Ubiquitin-activating enzyme E1 (UBA1) in Sus scrofa

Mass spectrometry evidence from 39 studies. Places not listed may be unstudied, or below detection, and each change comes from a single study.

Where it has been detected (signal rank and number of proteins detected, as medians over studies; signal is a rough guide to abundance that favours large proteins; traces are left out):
- pituitary gland	#110 of 6400 (1 study)
- endometrium	#120 of 5100 (1 study)
- cerebral cortex	#110 of 4600 (1 study)
- IPEC-J2 cells	#83 of 2000 (1 study)
- IPEC-J2 cells (Sus scrofa with Salmonella enterica)	#92 of 2100 (1 study)
- caudate nucleus	#170 of 5100 (1 study)
- airway leukocytes	#130 of 2400 (1 study)
- lung lower lobe	#140 of 3200 (1 study)
- left atrium	#190 of 5200 (1 study)
- granulosa cells	#160 of 3700 (2 studies, 140 to 180)
- small intestine submucosa	#97 of 1300 (1 study)
- lung upper lobe	#140 of 2900 (1 study)
- right atrium	#200 of 5200 (1 study)
- right ventricle	#200 of 5000 (1 study)
- left ventricle	#200 of 5000 (1 study)
- lung	#190 of 4200 (2 studies, 150 to 240)
- pancreatic ductal organoids	#360 of 8300 (1 study)
- pancreas	#320 of 6500 (2 studies, 300 to 340)
- vocal fold	#160 of 1600 (1 study)
- lung	#250 of 2800 (2 studies, 120 to 370)
- anterior pituitary cells	#380 of 6400 (1 study)
- ileum	#280 of 3300 (1 study)
- breast	#230 of 2200 (1 study)
- jejunum	#300 of 3500 (1 study)
- distal colon	#310 of 3200 (1 study)
- kidney	#330 of 3300 (1 study)
- stomach pylorus	#320 of 3000 (1 study)
- longissimus dorsi muscle	#420 of 5100 (1 study)
- proximal colon	#350 of 3500 (1 study)
- heart	#220 of 1400 (1 study)
- duodenum	#380 of 3500 (1 study)
- artery	#310 of 2100 (1 study)
- oocytes	#290 of 1700 (1 study)
- liver	#450 of 3700 (2 studies, 440 to 460)
- skeletal muscle	#370 of 1900 (2 studies, 350 to 400)
- heart left ventricle	#430 of 2400 (2 studies, 430 to 440)
- heart	#440 of 2400 (1 study)
- stomach fundus	#460 of 2400 (1 study)
- peripheral blood mononuclear cells	#580 of 2800 (1 study)
- cecum	#650 of 3500 (1 study)
- articular cartilage	#270 of 520 (1 study)
- sperm	#550 of 1500 (2 studies, 240 to 860)
- skeletal muscle	#500 of 780 (1 study)
- sperm	#820 of 1700 (1 study)
- fermented sausage (Sus scrofa with Lactococcus lactis)	#1300 of 1900 (1 study)

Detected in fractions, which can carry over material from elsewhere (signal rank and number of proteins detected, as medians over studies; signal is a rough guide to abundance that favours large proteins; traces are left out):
- artery, decellularized extracellular matrix	#240 of 2400 (1 study)
- kidney, cytosol	#290 of 1600 (1 study)
- seminal plasma, extracellular vesicles	#320 of 1800 (1 study)
- liver, cytosol	#310 of 1300 (1 study)
- breast, decellularized extracellular matrix	#310 of 1300 (1 study)
- gastric parietal cells, tubulovesicles	#460 of 2400 (1 study)
- gastric parietal cells, stimulation-associated vesicles	#530 of 2400 (1 study)